== Rattus norvegicus Structural maintenance of chromosomes flexible hinge domain containing 1 (Smchd1) ==

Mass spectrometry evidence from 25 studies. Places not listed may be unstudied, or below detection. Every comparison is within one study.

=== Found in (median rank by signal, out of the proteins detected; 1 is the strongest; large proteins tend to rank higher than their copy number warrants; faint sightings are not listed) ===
• R28 cells — no. 270 of 4200 (1 study)
• thymus — no. 640 of 3800 (1 study)
• heart primordium — no. 900 of 7200 (1 study)
• primitive heart tube — no. 1300 of 7100 (1 study)
• RCS cells — no. 920 of 3400 (1 study)
• neurointermediate lobe of pituitary — no. 1600 of 7400 (2 studies, 1200 to 2000)
• astrocytes — no. 1200 of 3700 (1 study)
• INS-1 cells — no. 1700 of 5000 (1 study)
• cortical neurons — no. 1900 of 4700 (1 study)
• prostate — no. 1800 of 3900 (1 study)
• heart — no. 2500 of 6700 (1 study)
• frontal cortex — no. 2600 of 6700 (1 study)
• kidney — no. 3000 of 7600 (2 studies, 2300 to 3600)
• cultured neuronal cells — no. 2800 of 6300 (1 study)
• PC12 cells — no. 2200 of 3700 (2 studies, 1900 to 2600)
• spermatocytes — no. 2400 of 4300 (1 study)
• spermatids — no. 2700 of 4200 (1 study)
• NR8383 cells — no. 3200 of 6000 (1 study)
• Sertoli cells — no. 2900 of 4400 (1 study)
• INS-1E cells — no. 4500 of 10000 (1 study)
• right atrium — no. 3800 of 5700 (1 study)
• cardiomyocytes — no. 3800 of 5500 (1 study)
• bone marrow mesenchymal stromal cells — no. 4500 of 7300 (1 study)

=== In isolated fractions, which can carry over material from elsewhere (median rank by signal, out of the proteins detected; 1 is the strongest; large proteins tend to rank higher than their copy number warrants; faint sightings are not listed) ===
• INS-1E cells, nucleus — no. 890 of 9300 (1 study)
• L6 myoblasts, membranes — no. 1400 of 6200 (1 study)

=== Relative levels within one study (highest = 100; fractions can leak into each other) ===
• fractions of INS-1E cells: nucleus 100, membranes 8, whole 6, cytoplasm 1

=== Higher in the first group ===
• colonic epithelial cells isolated from male Wistar Munich rats | bile acid diet (1% w/w, 10 days) vs control diet | 1.3× (n=5)

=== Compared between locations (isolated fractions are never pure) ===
• Rattus norvegicus INS-1E cells | cytoplasm vs total lysate | 7.7× lower (n=3)
• Rattus norvegicus INS-1E cells | nucleus vs total lysate | 14× higher (n=3)